Escherichia coli dadA (D-amino acid dehydrogenase)

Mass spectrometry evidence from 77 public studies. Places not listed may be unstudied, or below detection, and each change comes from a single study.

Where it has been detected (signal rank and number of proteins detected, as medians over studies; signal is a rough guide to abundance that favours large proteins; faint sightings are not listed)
  cultured cells (Escherichia coli with Piromyces finnis)  rank 240 of 1600 (1 study)
  cultured cells (Escherichia coli with Escherichia phage hildybeyeler)  rank 490 of 2400 (1 study)
  bdelloplasts (Escherichia coli with Bdellovibrio bacteriovorus)  rank 270 of 670 (1 study)
  biofilm  rank 490 of 2100 (2 studies, 330 to 650)
  cultured cells  rank 460 of 1700 (59 studies, middle half 320 to 650)
  cultured cells (Escherichia coli with Escherichia virus T7)  rank 600 of 2700 (1 study)
  adhered cells  rank 510 of 1000 (1 study)
  cultured cells (Escherichia coli with Eggerthella lenta)  rank 600 of 1300 (1 study)

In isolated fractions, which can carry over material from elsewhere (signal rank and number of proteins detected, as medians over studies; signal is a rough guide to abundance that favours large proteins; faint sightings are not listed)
  cultured cells, membrane vesicles, gradient fraction 2  rank 61 of 760 (1 study)
  cultured cells, membrane vesicles, gradient fraction 3  rank 96 of 1600 (1 study)
  cultured cells, membrane vesicles, gradient fraction 4  rank 160 of 2000 (1 study)
  cultured cells, Tris/Triton X-100-soluble fraction  rank 110 of 820 (1 study)
  cultured cells, membrane vesicles, gradient fraction 11  rank 200 of 1900 (1 study)
  cultured cells, membranes  rank 240 of 2000 (1 study)
  cultured cells, inclusion bodies  rank 190 of 1100 (1 study)
  cultured cells, membrane vesicles, gradient fraction 5  rank 260 of 2000 (1 study)
  cultured cells, membrane vesicles, gradient fraction 6  rank 270 of 2000 (1 study)
  cultured cells, insoluble fraction  rank 210 of 1100 (3 studies, 130 to 380)
  colony biofilm, outer membrane and extracellular matrix  rank 160 of 610 (1 study)
  cultured cells, membrane vesicles, gradient fraction 7  rank 300 of 2000 (1 study)
  cultured cells, membrane vesicles, gradient fraction 8  rank 310 of 2000 (1 study)
  cultured cells, membrane vesicles  rank 290 of 1500 (1 study)
  cultured cells, soluble high molecular weight fraction  rank 430 of 1800 (1 study)
  cultured cells, protein aggregates  rank 560 of 2400 (1 study)

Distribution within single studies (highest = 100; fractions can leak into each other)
  fractions of cultured cells: membrane vesicles, gradient fraction 2 100, membrane vesicles, gradient fraction 3 95, membrane vesicles, gradient fraction 4 68, membrane vesicles, gradient fraction 11 49, down to membrane vesicles 31
  fractions of cultured cells: Tris/Triton X-100-soluble fraction 100, Tris/SDS-soluble fraction 17, Tris-soluble fraction 10

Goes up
  L31 deletion vs wild type, in Escherichia coli K-12 MG1655 cells: 1.8-fold (n=3)
  dnaKJ and lon deletion vs wild type, in Escherichia coli MG1655 cells grown in LB: 2-fold (n=2)
  ssrA deletion vs wild type, both with pMW118 vector, in Escherichia coli BW25113 cultures carrying the pMW118 vector: 1.8-fold (n=3)
  valine added vs no addition, editing-deficient IleRS with clpB deletion, in Escherichia coli K-12 cells: 1.8-fold (n=4)
  norvaline added vs no addition, editing-deficient IleRS with clpB deletion, in Escherichia coli K-12 cells: 4-fold (n=4)
  valine added vs no addition, editing-deficient IleRS, in Escherichia coli K-12 cells: 2.1-fold (n=4)
  norvaline added vs no addition, editing-deficient IleRS, in Escherichia coli K-12 cells: 5-fold (n=4)
  aerobic vs anaerobic growth, wild type, in uropathogenic Escherichia coli CFT073 cells grown in MOPS glucose minimal medium: 2.3-fold (n=3)
  rpoB H526Y mutant vs wild type, in Escherichia coli MG1655 cultures grown to mid-log phase: 1.9-fold (n=3)
  sdsR deletion vs wild type, in Escherichia coli K-12 MG1655 cells grown in Gutnick minimal medium and nitrogen-starved for 24 h: 1.7-fold (n=3)
  K4M* strain vs K4e parental strain, during mevalonate production, in engineered formatotrophic Escherichia coli K4 strains carrying the mevalonate pathway plasmid: 2.3-fold (n=4)
  evolved K4Me1 vs K4e parental strain, during mevalonate production, in engineered formatotrophic Escherichia coli K4 strains carrying the mevalonate pathway plasmid: 1.7-fold (n=4)
  evolved K4Me2 vs K4e parental strain, during mevalonate production, in engineered formatotrophic Escherichia coli K4 strains carrying the mevalonate pathway plasmid: 3.6-fold (n=4)
  evolved K4Me2 vs K4e parental strain, in engineered formatotrophic Escherichia coli K4 strains: 1.9-fold (n=3)
  argR deletion vs wild type, both in glucose plus L-arginine, in Escherichia coli BW25113 cells grown in M9 minimal medium: 1.9-fold (n=3)
  glucose plus casamino acids vs glucose only, wild type, in Escherichia coli BW25113 cells grown in M9 minimal medium: 6-fold (n=3)
  glucose plus casamino acids vs glucose only, argR deletion, in Escherichia coli BW25113 cells grown in M9 minimal medium: 5.5-fold (n=3)
  glucose plus casamino acids vs glucose only, strain LY177, in Escherichia coli cells grown in M9 minimal medium: 32-fold (n=3)
  stationary phase (22 h) vs exponential phase (3 h), in Escherichia coli BLR(DE3) cells grown in Luria Bertani broth: 2.7-fold (n=5)
  Resc4 expression vs natural metC expression, in soluble fraction of E. coli delta metC cells grown in minimal medium to stationary phase: 4.9-fold (n=3)

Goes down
  pta mutant vs wild type, in Escherichia coli cells: 1.9-fold (n=3)
  aerobic vs anaerobic growth, wild type, in Escherichia coli K-12 MG1655 cells grown in MOPS glucose minimal medium: 1.8-fold (n=3)
  45 min outgrowth vs stationary phase (0 min), in Escherichia coli K-12 cells growing in LB: 2.1-fold (n=2)
  90 min outgrowth vs stationary phase (0 min), in Escherichia coli K-12 cells growing in LB: 5-fold (n=2)
  miaA deletion vs wild type, in extraintestinal pathogenic Escherichia coli strain UTI89 grown in LB to mid-log phase: 1.8-fold (n=3)
  early stationary phase vs exponential phase, in Escherichia coli K-12 DH5α cells grown in M9LB medium: 1.6-fold (n=3)
  exponential phase vs lag phase, in OOPS interphase (protein-RNA adducts) from UV-cross-linked Escherichia coli K-12 DH5α cells grown in M9LB medium: 1.4-fold (n=3)
  nitroxoline-resistant mutant M1 vs wild type, in Escherichia coli ATCC 25922 grown to early stationary phase in Mueller-Hinton broth: 3.3-fold (n=4)
  nitroxoline-resistant mutant M7 vs wild type, in Escherichia coli ATCC 25922 grown to early stationary phase in Mueller-Hinton broth: 3.4-fold (n=4)
  nitroxoline-resistant mutant M10 vs wild type, in Escherichia coli ATCC 25922 grown to early stationary phase in Mueller-Hinton broth: 8.1-fold (n=4)
  lon E240K suppressor vs rnpA49 parent, both at 30 C, in Escherichia coli K-12 MG1655 cultures: 1.9-fold (n=2)
  lon E240K suppressor vs rnpA49 parent, both at 40 C, in Escherichia coli K-12 MG1655 cultures: 1.8-fold (n=2)
  tusA deletion vs wild type, in Escherichia coli BW25113 cells grown anaerobically in LB with nitrate: 4.4-fold (n=3)
  0.95 mM glyphosate from start (chronic) vs vehicle control, in Escherichia coli K-12 MG1655 cultures in minimal medium: 2.2-fold (n=3)
  corramycin (0.125x MIC) vs DMSO, in Escherichia coli ATCC 25922 cells grown in LB to early stationary phase: 2.6-fold (n=4)
  tolC ybjP double deletion vs wild type, exponential phase, in Escherichia coli BW25113 cells grown in Mueller Hinton broth, exponential phase: 1.7-fold (n=3)
  0.05 mM IPTG vs no IPTG, phaB plasmid, in engineered E. coli strain MX203 cultures: 2.7-fold (n=3)
  0.5 mM IPTG vs no IPTG, phaB plasmid, in engineered E. coli strain MX203 cultures: 2-fold (n=3)

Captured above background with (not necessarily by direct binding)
  His-tagged SecYEG pull-down vs untagged SecYEG control, without cross-linking, in TALON pull-downs of membrane extracts from Escherichia coli BL21 cells overexpressing SecYEG: 15-fold (n=4)
  His-tagged SecYEG pull-down vs untagged SecYEG control, both cross-linked with DSS, in TALON pull-downs of membrane extracts from Escherichia coli BL21 cells overexpressing SecYEG: 33-fold (n=4)
  SecY-SPA pull-down vs control pull-down, in anti-FLAG pull-downs of peptidisc-reconstituted membrane proteome from Escherichia coli K-12 cells: 9.6-fold (n=3)

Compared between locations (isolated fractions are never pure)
  Tris/Triton X-100-soluble fraction vs Tris-soluble fraction, in Escherichia coli K-12 MG1655 cells grown in LB to early stationary phase: 15-fold higher (n=3)
  Tris/SDS-soluble fraction vs Tris-soluble fraction, in Escherichia coli K-12 MG1655 cells grown in LB to early stationary phase: 1.7-fold higher (n=3)